Cavia porcellus RAB2A (Uncharacterized protein)

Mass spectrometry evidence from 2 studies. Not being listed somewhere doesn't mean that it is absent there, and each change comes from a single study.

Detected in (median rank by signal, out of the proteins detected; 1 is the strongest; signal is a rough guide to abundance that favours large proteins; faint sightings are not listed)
* retina | rank 1800 of 6600 (1 study)
* cochlea | rank 840 of 1300 (1 study)
* sclera | rank 1900 of 6100 (1 study)
* choroid | rank 2100 of 6700 (1 study)